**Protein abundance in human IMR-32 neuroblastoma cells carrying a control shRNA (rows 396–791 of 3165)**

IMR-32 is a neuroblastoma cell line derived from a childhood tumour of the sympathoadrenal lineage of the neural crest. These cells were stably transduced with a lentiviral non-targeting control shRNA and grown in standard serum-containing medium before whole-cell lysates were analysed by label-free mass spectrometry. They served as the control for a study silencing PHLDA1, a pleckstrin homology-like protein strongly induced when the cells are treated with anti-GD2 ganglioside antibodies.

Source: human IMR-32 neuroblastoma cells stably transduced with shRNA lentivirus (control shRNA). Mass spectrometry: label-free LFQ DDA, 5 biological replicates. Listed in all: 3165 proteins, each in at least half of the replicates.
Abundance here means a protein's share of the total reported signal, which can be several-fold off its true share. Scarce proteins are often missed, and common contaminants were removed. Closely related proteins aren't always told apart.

Cold-inducible RNA-binding protein (CIRBP): 460 ppm; Proteasome subunit alpha type-6 (PSMA6): 450 ppm; Proteasome subunit alpha type-1 (PSMA1): 450 ppm; Acyl carrier protein, mitochondrial (NDUFAB1): 450 ppm; Histone H2AX (H2AX): 450 ppm; PC4 and SFRS1-interacting protein (PSIP1): 450 ppm; U1 small nuclear ribonucleoprotein A (SNRPA): 450 ppm; Aminoacyl tRNA synthase complex-interacting multifunctional protein 1 (AIMP1): 440 ppm; Cullin-associated NEDD8-dissociated protein 1 (CAND1): 440 ppm; Glucosidase 2 subunit beta (PRKCSH): 440 ppm; Myosin light polypeptide 6 (MYL6): 440 ppm; Mitochondrial dicarboxylate carrier (B4DLN1): 440 ppm; Kinesin-like protein KIF21A (KIF21A): 440 ppm; Cystathionine beta-synthase (CBS): 440 ppm; Luc7-like protein (LUC7L2): 440 ppm; Ras-related protein Rap-1b (RAP1B/RAP1BL): 430 ppm; Large ribosomal subunit protein eL15 (RPL15): 430 ppm; SH3 domain-binding glutamic acid-rich-like protein 3 (SH3BGRL3): 430 ppm; ATP synthase peripheral stalk subunit b, mitochondrial (ATP5PB): 430 ppm; Proteasome subunit beta type-1 (PSMB1): 430 ppm; Adenylate kinase 2, mitochondrial (AK2): 430 ppm; FACT complex subunit SPT16 (SUPT16H): 430 ppm; ATP synthase peripheral stalk subunit F6, mitochondrial (ATP5PF): 420 ppm; Cytoskeleton-associated protein 4 (CKAP4): 420 ppm; Transforming protein RhoA (RHOA): 420 ppm; Protein-L-isoaspartate(D-aspartate) O-methyltransferase (PCMT1): 420 ppm; Large ribosomal subunit protein eL14 (RPL14): 420 ppm; Translin (TSN): 420 ppm.
Calcium-regulated heat-stable protein 1 (CARHSP1): 420 ppm; Alpha-centractin (ACTR1A): 420 ppm; Small ribosomal subunit protein uS8 (RPS15A): 420 ppm; Small ribosomal subunit protein uS17 (RPS11): 420 ppm; DnaJ homolog subfamily A member 1 (DNAJA1): 420 ppm; Ubiquilin-4 (UBQLN4): 420 ppm; Large ribosomal subunit protein eL24 (RPL24): 420 ppm; Serine/threonine-protein phosphatase 2A catalytic subunit alpha isoform (PPP2CA): 420 ppm; Small ribosomal subunit protein eS28 (RPS28): 410 ppm; Mesencephalic astrocyte-derived neurotrophic factor (MANF): 410 ppm; Mini-chromosome maintenance complex-binding protein (MCMBP): 410 ppm; RuvB-like 1 (RUVBL1): 410 ppm; Small ribosomal subunit protein uS4 (RPS9): 410 ppm; Cytochrome b5 type B (CYB5B): 410 ppm; Sorbitol dehydrogenase (SORD): 410 ppm; Protein NipSnap homolog 1 (NIPSNAP1): 410 ppm; Peroxiredoxin-4 (PRDX4): 410 ppm; Nucleolar RNA helicase 2 (DDX21): 410 ppm; DNA topoisomerase 1 (TOP1): 410 ppm; Guanine nucleotide-binding protein G(s) subunit alpha isoforms XLas (GNAS): 410 ppm; Septin-7 (SEPTIN7): 410 ppm; Large ribosomal subunit protein eL36 (RPL36): 410 ppm; Farnesyl pyrophosphate synthase (FDPS): 400 ppm; Ubiquitin-conjugating enzyme E2 variant 2 (UBE2V2): 400 ppm; Splicing factor U2AF 35 kDa subunit (U2AF1): 400 ppm; Ubiquitin-like FUBI-ribosomal protein eS30 fusion protein (FAU): 400 ppm; C-1-tetrahydrofolate synthase, cytoplasmic (MTHFD1): 400 ppm; Transgelin-3 (TAGLN3): 400 ppm.
Canopy FGF signaling regulator 2 (CNPY2): 400 ppm; A-kinase anchor protein 12 (AKAP12): 390 ppm; Transaldolase (TALDO1): 390 ppm; ATP synthase peripheral stalk subunit d, mitochondrial (ATP5PD): 390 ppm; Ubiquitin associated protein 2 like (UBAP2L): 390 ppm; Septin-9 (SEPTIN9): 390 ppm; Bifunctional purine biosynthesis protein ATIC (ATIC): 390 ppm; SUMO-activating enzyme subunit 2 (UBA2): 390 ppm; Double-strand break repair protein MRE11 (MRE11): 380 ppm; RNA-binding protein EWS (EWSR1): 380 ppm; Cytochrome c oxidase subunit 7A2, mitochondrial (COX7A2): 380 ppm; Vesicle-trafficking protein SEC22b (SEC22B): 380 ppm; Membrane-associated phosphatidylinositol transfer protein 2 (PITPNM2): 380 ppm; Septin-11 (SEPTIN11): 380 ppm; SWI/SNF complex subunit SMARCC1 (SMARCC1): 380 ppm; Neural cell adhesion molecule 1 (NCAM1): 380 ppm; Scaffold attachment factor B1 (SAFB): 380 ppm; Programmed cell death protein 5 (PDCD5): 380 ppm; Small ribosomal subunit protein uS12 (RPS23): 380 ppm; CTP synthase 1 (CTPS1): 370 ppm; 14-3-3 protein eta (YWHAH): 370 ppm; Microtubule actin crosslinking factor 1 (MACF1): 370 ppm; Dolichyl-diphosphooligosaccharide--protein glycosyltransferase subunit 1 (RPN1): 370 ppm; Costars family protein ABRACL (ABRACL): 370 ppm; CCHC-type zinc finger nucleic acid binding protein (CNBP): 370 ppm; Nucleosome assembly protein 1-like 4 (NAP1L4): 370 ppm; DNA replication licensing factor MCM5 (MCM5): 370 ppm; Cytochrome b-c1 complex subunit 2, mitochondrial (UQCRC2): 370 ppm.
Staphylococcal nuclease domain-containing protein 1 (SND1): 370 ppm; Heat shock protein 75 kDa, mitochondrial (TRAP1): 360 ppm; Cytochrome b-c1 complex subunit 1, mitochondrial (UQCRC1): 360 ppm; Thioredoxin reductase 1, cytoplasmic (TXNRD1): 360 ppm; Nebulin (NEB): 360 ppm; ATP-dependent RNA helicase DDX3X (DDX3X): 360 ppm; Proteasome subunit alpha type-2 (PSMA2): 360 ppm; RNA-binding protein Musashi homolog 2 (MSI2): 360 ppm; Peptidyl-prolyl cis-trans isomerase FKBP3 (FKBP3): 360 ppm; Mitotic checkpoint protein BUB3 (BUB3): 360 ppm; Splicing factor 3B subunit 1 (SF3B1): 360 ppm; Heat shock protein beta-1 (HSPB1): 360 ppm; Regulator of chromosome condensation (RCC1): 360 ppm; Eukaryotic initiation factor 4A-II (EIF4A2): 360 ppm; RNA-binding protein 39 (RBM39): 360 ppm; Caprin-1 (CAPRIN1): 360 ppm; Eukaryotic translation initiation factor 1 (EIF1): 360 ppm; Importin-5 (IPO5): 350 ppm; DNA replication licensing factor MCM7 (MCM7): 350 ppm; Glutamine amidotransferase-like class 1 domain-containing protein 3, mitochondrial (GATD3): 350 ppm; Protein SEC13 homolog (SEC13): 350 ppm; Hypoxia up-regulated protein 1 (HYOU1): 350 ppm; Sodium/potassium-transporting ATPase subunit beta-1 (ATP1B1): 350 ppm; Parkinson disease protein 7 (PARK7): 350 ppm; Bifunctional polynucleotide phosphatase/kinase (PNKP): 350 ppm; Membrane-associated progesterone receptor component 1 (PGRMC1): 350 ppm; RuvB-like 2 (RUVBL2): 350 ppm; Phosphoserine aminotransferase (PSAT1): 350 ppm.
Large ribosomal subunit protein eL18 (RPL18): 350 ppm; Store-operated calcium entry-associated regulatory factor (SARAF): 350 ppm; Large ribosomal subunit protein eL6 (RPL6): 340 ppm; Endoplasmic reticulum resident protein 29 (ERP29): 340 ppm; Histone deacetylase 2 (HDAC2): 340 ppm; Pre-mRNA-processing-splicing factor 8 (PRPF8): 340 ppm; DNA replication licensing factor MCM2 (MCM2): 340 ppm; Nucleolar transcription factor 1 (UBTF): 340 ppm; Cytochrome c oxidase subunit 6B1 (COX6B1): 340 ppm; Microtubule-associated protein RP/EB family member 1 (MAPRE1): 340 ppm; Splicing factor 3A subunit 1 (SF3A1): 340 ppm; Actin-related protein 3 (ACTR3): 340 ppm; Transcription factor BTF3 (BTF3): 340 ppm; Alcohol dehydrogenase class-3 (ADH5): 340 ppm; Proteasome subunit beta type-6 (PSMB6): 340 ppm; Cytochrome b-c1 complex subunit 6, mitochondrial (UQCRH): 340 ppm; Nucleolar and coiled-body phosphoprotein 1 (NOLC1): 340 ppm; Poly(U)-binding-splicing factor PUF60 (PUF60): 340 ppm; Platelet-activating factor acetylhydrolase IB subunit alpha1 (PAFAH1B3): 340 ppm; Reticulon-3 (RTN3): 340 ppm; Coiled-coil-helix-coiled-coil-helix domain-containing protein 2 (CHCHD2/CHCHD2P9): 330 ppm; Cell cycle and apoptosis regulator protein 2 (CCAR2): 330 ppm; SUMO-activating enzyme subunit 1 (SAE1): 330 ppm; Proteasome subunit beta type-3 (PSMB3): 330 ppm; ATP-dependent 6-phosphofructokinase, muscle type (PFKM): 330 ppm; Transcription factor BTF3 homolog 4 (BTF3L4): 330 ppm; Eukaryotic translation initiation factor 2 subunit 3 (EIF2S3): 330 ppm; Eukaryotic translation initiation factor 3 subunit I (EIF3I): 330 ppm.
E1A-binding protein p400 (EP400): 330 ppm; Complexin-2 (CPLX2): 330 ppm; Elongin-B (ELOB): 330 ppm; Very-long-chain (3R)-3-hydroxyacyl-CoA dehydratase 3 (HACD3): 330 ppm; Replication protein A 14 kDa subunit (RPA3): 330 ppm; UDP-glucose 6-dehydrogenase (UGDH): 330 ppm; DNA replication licensing factor MCM4 (MCM4): 330 ppm; U6 snRNA-associated Sm-like protein LSm3 (LSM3): 330 ppm; Alpha-aminoadipic semialdehyde dehydrogenase (ALDH7A1): 330 ppm; Splicing factor 1 (SF1): 320 ppm; Asparagine synthetase [glutamine-hydrolyzing] (ASNS): 320 ppm; BolA-like protein 2 (BOLA2): 320 ppm; Ubiquitin-conjugating enzyme E2 L3 (UBE2L3): 320 ppm; Ubiquitin-like protein NEDD8 (NEDD8): 320 ppm; Protein ERGIC-53 (LMAN1): 320 ppm; Thyroid hormone receptor-associated protein 3 (THRAP3): 320 ppm; Microtubule-associated protein 4 (MAP4): 320 ppm; Serine/arginine-rich splicing factor 9 (SRSF9): 320 ppm; Sarcoplasmic/endoplasmic reticulum calcium ATPase 2 (ATP2A2): 320 ppm; Calponin-3 (CNN3): 320 ppm; Ras-related protein Rab-11B (RAB11B): 320 ppm; ELAV-like protein 1 (ELAVL1): 320 ppm; Multifunctional methyltransferase subunit TRM112-like protein (TRMT112): 320 ppm; Polyadenylate-binding protein 2 (PABPN1): 320 ppm; Transmembrane emp24 domain-containing protein 10 (TMED10): 320 ppm; UV excision repair protein RAD23 homolog B (RAD23B): 320 ppm; FAST kinase domain-containing protein 4 (TBRG4): 320 ppm; Sideroflexin-1 (SFXN1): 320 ppm.
Myelin expression factor 2 (MYEF2): 310 ppm; Paraspeckle component 1 (PSPC1): 310 ppm; Exportin-T (XPOT): 310 ppm; Large ribosomal subunit protein uL30 (RPL7): 310 ppm; Prosaposin (PSAP): 310 ppm; Heterogeneous nuclear ribonucleoprotein U like 1 (HNRNPUL1): 310 ppm; Hypoxanthine-guanine phosphoribosyltransferase (HPRT1): 310 ppm; Rootletin (CROCC): 310 ppm; ATP synthase F(1) complex subunit gamma, mitochondrial (ATP5F1C): 310 ppm; Translation initiation factor eIF2B subunit epsilon (EIF2B5): 310 ppm; Importin-9 (IPO9): 310 ppm; Gamma-soluble NSF attachment protein (NAPG): 310 ppm; Rapamycin-insensitive companion of mTOR (RICTOR): 310 ppm; Ubiquilin-1 (UBQLN1): 310 ppm; Ras-related protein Rab-10 (RAB10): 310 ppm; Dynein light chain roadblock-type 1 (DYNLRB1): 310 ppm; Zinc finger CCCH domain-containing protein 13 (ZC3H13): 300 ppm; RNA-binding protein 14 (RBM14): 300 ppm; Eukaryotic peptide chain release factor GTP-binding subunit ERF3B (GSPT2): 300 ppm; TAR DNA-binding protein 43 (TARDBP): 300 ppm; DNA damage-binding protein 1 (DDB1): 300 ppm; Large ribosomal subunit protein uL15 (RPL27A): 300 ppm; Gem-associated protein 5 (GEMIN5): 300 ppm; Histone H1.10 (H1-10): 300 ppm; Protein enabled homolog (ENAH): 300 ppm; Small nuclear ribonucleoprotein Sm D2 (SNRPD2): 300 ppm; Proteasome subunit alpha type-3 (PSMA3): 300 ppm; Glyoxalase domain-containing protein 4 (GLOD4): 300 ppm.
Proteasome subunit alpha type-4 (PSMA4): 300 ppm; Acylglycerol kinase, mitochondrial (AGK): 300 ppm; Translocon-associated protein subunit delta (SSR4): 300 ppm; Cytoskeleton-associated protein 5 (CKAP5): 290 ppm; ATP-dependent DNA helicase Q1 (RECQL): 290 ppm; VIP36-like protein (LMAN2L): 290 ppm; Eukaryotic translation initiation factor 3 subunit D (EIF3D): 290 ppm; Elongin-C (ELOC): 290 ppm; Small ribosomal subunit protein eS8 (RPS8): 290 ppm; Cellular retinoic acid-binding protein 1 (CRABP1): 290 ppm; Small ribosomal subunit protein eS26 (RPS26): 290 ppm; ATP-dependent RNA helicase DDX42 (DDX42): 290 ppm; Protein GOLM2 (GOLM2): 290 ppm; Hydroxyacyl-coenzyme A dehydrogenase, mitochondrial (HADH): 290 ppm; Platelet-activating factor acetylhydrolase IB subunit alpha2 (PAFAH1B2): 290 ppm; Reticulocalbin-1 (RCN1): 290 ppm; 3-hydroxyacyl-CoA dehydrogenase type-2 (HSD17B10): 290 ppm; Trifunctional purine biosynthetic protein adenosine-3 (GART): 290 ppm; Actin-like protein 6A (ACTL6A): 280 ppm; Dystonin (DST): 280 ppm; Bleomycin hydrolase (BLMH): 280 ppm; Eukaryotic translation initiation factor 3 subunit M (EIF3M): 280 ppm; Protein RCC2 (RCC2): 280 ppm; Splicing factor 3B subunit 2 (SF3B2): 280 ppm; 26S proteasome non-ATPase regulatory subunit 4 (PSMD4): 280 ppm; Ribosomal L1 domain-containing protein 1 (RSL1D1): 280 ppm; Replication protein A 32 kDa subunit (RPA2): 280 ppm; Actin related protein 2/3 complex subunit 1A (ARPC1A): 280 ppm.
Zinc finger CCCH-type antiviral protein 1-like (ZC3HAV1L): 280 ppm; Dedicator of cytokinesis protein 3 (DOCK3): 280 ppm; Nuclear pore complex protein Nup98-Nup96 (NUP98): 280 ppm; Septin-6 (SEPTIN6): 280 ppm; Eukaryotic translation initiation factor 4B (EIF4B): 280 ppm; Tropomyosin alpha-4 chain (TPM4): 280 ppm; Phosphoribosylformylglycinamidine synthase (PFAS): 280 ppm; DNA-dependent protein kinase catalytic subunit (PRKDC): 280 ppm; High mobility group protein B3 (HMGB3): 280 ppm; Threonine--tRNA ligase 1, cytoplasmic (TARS1): 280 ppm; Very-long-chain 3-oxoacyl-CoA reductase (HSD17B12): 280 ppm; Chromatin target of PRMT1 protein (CHTOP): 280 ppm; Lysosomal acid glucosylceramidase (GBA1): 280 ppm; TP53-binding protein 1 (TP53BP1): 280 ppm; ADP/ATP translocase 2 (SLC25A5): 280 ppm; Serine/arginine-rich splicing factor 11 (SRSF11): 280 ppm; Leucine-rich PPR motif-containing protein, mitochondrial (LRPPRC): 280 ppm; Myosin-10 (MYH10): 280 ppm; Small ribosomal subunit protein uS19 (RPS15): 280 ppm; RNA-binding protein Musashi homolog 1 (MSI1): 270 ppm; SRA stem-loop-interacting RNA-binding protein, mitochondrial (SLIRP): 270 ppm; Guanine nucleotide-binding protein G(i) subunit alpha-2 (GNAI2): 270 ppm; Glutamate dehydrogenase 1, mitochondrial (GLUD1): 270 ppm; 3-beta-hydroxysteroid-Delta(8),Delta(7)-isomerase (EBP): 270 ppm; Small ribosomal subunit protein uS14 (RPS29): 270 ppm; Peroxiredoxin-5, mitochondrial (PRDX5): 270 ppm; ATP-dependent RNA helicase DHX15 (DHX15): 270 ppm; Cytochrome c oxidase subunit 6A1, mitochondrial (COX6A1): 270 ppm.
Cytochrome c oxidase subunit NDUFA4 (NDUFA4): 270 ppm; U6 snRNA-associated Sm-like protein LSm8 (LSM8): 270 ppm; Prolyl endopeptidase (PREP): 270 ppm; Parathyroid hormone 2 receptor (PTH2R): 270 ppm; Dihydropyrimidinase-related protein 4 (DPYSL4): 270 ppm; Thymosin beta-15B (TMSB15B/TMSB15A): 270 ppm; Proteasome subunit beta type-4 (PSMB4): 270 ppm; CXXC motif containing zinc binding protein (CZIB): 270 ppm; DNA replication licensing factor MCM6 (MCM6): 270 ppm; Inosine-5'-monophosphate dehydrogenase 2 (IMPDH2): 260 ppm; RNA-binding protein 4 (RBM4): 260 ppm; Adenylyl cyclase-associated protein 1 (CAP1): 260 ppm; Kinesin heavy chain isoform 5C (KIF5C): 260 ppm; Splicing factor 3B subunit 3 (SF3B3): 260 ppm; Phenylalanine--tRNA ligase alpha subunit (FARSA): 260 ppm; U2 small nuclear ribonucleoprotein A' (SNRPA1): 260 ppm; Poly(rC)-binding protein 3 (PCBP3): 260 ppm; Anthrax toxin receptor 1 (ANTXR1): 260 ppm; Protein phosphatase 3 catalytic subunit alpha (PPP3CA): 260 ppm; Catechol O-methyltransferase (COMT): 260 ppm; Prefoldin subunit 3 (VBP1): 260 ppm; Large ribosomal subunit protein eL27 (RPL27): 260 ppm; Serine/threonine-protein phosphatase PP1-gamma catalytic subunit (PPP1CC): 260 ppm; COP9 signalosome complex subunit 7b (COPS7B): 260 ppm; Alpha-actinin-1 (ACTN1): 260 ppm; Prefoldin subunit 5 (PFDN5): 260 ppm; Methionine--tRNA ligase, cytoplasmic (MARS1): 260 ppm; Filamin-C (FLNC): 260 ppm.
Transcription factor A, mitochondrial (TFAM): 260 ppm; NUAK family SNF1-like kinase 2 (NUAK2): 260 ppm; Pentatricopeptide repeat-containing protein 1, mitochondrial (ATP5MF-PTCD1): 260 ppm; Vesicle-associated membrane protein-associated protein A (VAPA): 260 ppm; CD81 antigen (CD81): 260 ppm; Heterogeneous nuclear ribonucleoprotein H2 (HNRNPH2): 260 ppm; TATA-binding protein-associated factor 2N (TAF15): 260 ppm; Paired mesoderm homeobox protein 2A (PHOX2A): 260 ppm; Pyruvate dehydrogenase E1 component subunit beta, mitochondrial (PDHB): 260 ppm; Methionine aminopeptidase 2 (METAP2): 250 ppm; Eukaryotic translation initiation factor 4 gamma 1 (EIF4G1): 250 ppm; Aldehyde dehydrogenase, mitochondrial (ALDH2): 250 ppm; Malignant T-cell-amplified sequence 1 (MCTS1/MCTS2): 250 ppm; ELAV-like protein 3 (ELAVL3): 250 ppm; U5 small nuclear ribonucleoprotein 200 kDa helicase (SNRNP200): 250 ppm; Splicing factor 3A subunit 3 (SF3A3): 250 ppm; Guanine nucleotide-binding protein G(I)/G(S)/G(T) subunit beta-1 (GNB1): 250 ppm; Isocitrate dehydrogenase [NADP] cytoplasmic (IDH1): 250 ppm; Catenin beta-1 (CTNNB1): 250 ppm; RNA-binding protein FXR1 (FXR1): 250 ppm; COP9 signalosome complex subunit 3 (COPS3): 250 ppm; Dihydrolipoyllysine-residue acetyltransferase component of pyruvate dehydrogenase complex, mitochondrial (DLAT): 250 ppm; Actin-related protein 2 (ACTR2): 250 ppm; Eukaryotic translation initiation factor 3 subunit B (EIF3B): 250 ppm; Eukaryotic translation initiation factor 2A (EIF2A): 250 ppm; Mitochondrial import receptor subunit TOM22 homolog (TOMM22): 250 ppm; Vesicle-fusing ATPase (NSF): 250 ppm; Talin-1 (TLN1): 250 ppm.
Small ubiquitin-related modifier 1 (SUMO1): 250 ppm; Golgin subfamily B member 1 (GOLGB1): 250 ppm; RNA-splicing ligase RtcB homolog (RTCB): 250 ppm; 26S proteasome non-ATPase regulatory subunit 1 (PSMD1): 250 ppm; Ubiquitin carboxyl-terminal hydrolase 14 (USP14): 250 ppm; Eukaryotic translation initiation factor 2 subunit 1 (EIF2S1): 250 ppm; Ribose-phosphate pyrophosphokinase 1 (PRPS1): 250 ppm; Guanine nucleotide-binding protein G(I)/G(S)/G(O) subunit gamma-4 (GNG4): 250 ppm; Eukaryotic translation initiation factor 3 subunit K (EIF3K): 250 ppm; SAP domain-containing ribonucleoprotein (SARNP): 250 ppm; Trifunctional enzyme subunit alpha, mitochondrial (HADHA): 250 ppm; Signal peptidase complex subunit 1 (SPCS1): 250 ppm; 26S proteasome regulatory subunit 10B (PSMC6): 250 ppm; Melanoma-associated antigen D2 (MAGED2): 250 ppm; Progranulin (GRN): 250 ppm; Methionine adenosyltransferase 2 subunit beta (MAT2B): 240 ppm; Spectrin beta chain, non-erythrocytic 1 (SPTBN1): 240 ppm; Chromobox protein homolog 1 (CBX1): 240 ppm; Double-stranded RNA-specific adenosine deaminase (ADAR): 240 ppm; Eukaryotic translation initiation factor 3 subunit C (EIF3C/EIF3CL): 240 ppm; Transmembrane protein 33 (TMEM33): 240 ppm; Ras-related protein Rab-5A (RAB5A): 240 ppm; Large ribosomal subunit protein eL32 (RPL32): 240 ppm; Msx2-interacting protein (SPEN): 240 ppm; Splicing factor 45 (RBM17): 240 ppm; Membrane-associated progesterone receptor component 2 (PGRMC2): 240 ppm; Cytochrome c oxidase subunit 5B, mitochondrial (COX5B): 240 ppm; Proteasome subunit beta type-7 (PSMB7): 240 ppm.
Large ribosomal subunit protein eL20 (RPL18A): 240 ppm; Methylosome protein WDR77 (WDR77): 240 ppm; YLP motif-containing protein 1 (YLPM1): 240 ppm; Plexin-A1 (PLXNA1): 240 ppm; Reticulon-1 (RTN1): 240 ppm; MYG1 exonuclease (MYG1): 240 ppm; Uracil-DNA glycosylase (UNG): 240 ppm; Nesprin-1 (SYNE1): 240 ppm; Eukaryotic translation initiation factor 5B (EIF5B): 240 ppm; Methylosome subunit pICln (CLNS1A): 240 ppm; Dolichyl-diphosphooligosaccharide--protein glycosyltransferase subunit 2 (RPN2): 240 ppm; NEDD8-conjugating enzyme Ubc12 (UBE2M): 240 ppm; Adenylosuccinate synthetase isozyme 2 (ADSS2): 240 ppm; Transportin-1 (TNPO1): 240 ppm; H/ACA ribonucleoprotein complex subunit 1 (GAR1): 240 ppm; Microtubule-associated protein 2 (MAP2): 240 ppm; Phosphatidylinositol transfer protein beta isoform (PITPNB): 240 ppm; Telomere-associated protein RIF1 (RIF1): 240 ppm; ATP-dependent 6-phosphofructokinase, platelet type (PFKP): 240 ppm; ATP synthase F(0) complex subunit k, mitochondrial (ATP5MK): 240 ppm; Non-selective voltage-gated ion channel VDAC3 (VDAC3): 240 ppm; Transformer-2 protein homolog alpha (TRA2A): 230 ppm; U6 snRNA-associated Sm-like protein LSm4 (LSM4): 230 ppm; Casein kinase II subunit alpha (CSNK2A1/CSNK2A3): 230 ppm; Exportin-1 (XPO1): 230 ppm; Eukaryotic translation initiation factor 3 subunit A (EIF3A): 230 ppm; Dihydropteridine reductase (QDPR): 230 ppm; Eukaryotic translation initiation factor 3 subunit F (EIF3F): 230 ppm.
Spermine synthase (SMS): 230 ppm; Glycylpeptide N-tetradecanoyltransferase 1 (NMT1): 230 ppm; Ubiquitin-conjugating enzyme E2 K (UBE2K): 230 ppm; Sodium/potassium-transporting ATPase subunit alpha-3 (ATP1A3): 230 ppm; Large ribosomal subunit protein eL43 (RPL37A): 230 ppm; NADH dehydrogenase [ubiquinone] iron-sulfur protein 3, mitochondrial (NDUFS3): 230 ppm; Transcription elongation factor A protein 1 (TCEA1): 230 ppm; Guanine nucleotide-binding protein G(o) subunit alpha (GNAO1): 230 ppm; RNA-binding protein Raly (RALY): 230 ppm; Myosin-IIIb (MYO3B): 230 ppm; CUGBP Elav-like family member 1 (CELF1): 230 ppm; Structural maintenance of chromosomes protein 1A (SMC1A): 230 ppm; ELAV-like protein 2 (ELAVL2): 230 ppm; UDP-glucose:glycoprotein glucosyltransferase 1 (UGGT1): 230 ppm; Kinectin (KTN1): 230 ppm; Xin actin-binding repeat-containing protein 2 (XIRP2): 230 ppm; Thioredoxin-like protein 1 (TXNL1): 230 ppm; Nucleolysin TIAR (TIAL1): 230 ppm; Bifunctional glutamate/proline--tRNA ligase (EPRS1): 230 ppm; Protein transport protein Sec23A (SEC23A): 230 ppm; DNA ligase 3 (LIG3): 220 ppm; Small COPII coat GTPase SAR1A (SAR1A): 220 ppm; Ras GTPase-activating protein-binding protein 2 (G3BP2): 220 ppm; Platelet-activating factor acetylhydrolase IB subunit beta (PAFAH1B1): 220 ppm; Alpha-soluble NSF attachment protein (NAPA): 220 ppm; NADH-cytochrome b5 reductase 3 (CYB5R3): 220 ppm; Myosin regulatory light chain 12A (MYL12A/MYL12B): 220 ppm; Polyadenylate-binding protein 4 (PABPC4): 220 ppm.
Alpha-internexin (INA): 220 ppm; NAD-dependent malic enzyme, mitochondrial (ME2): 220 ppm; Obg-like ATPase 1 (OLA1): 220 ppm; Microtubule cross-linking factor 1 (MTCL1): 220 ppm.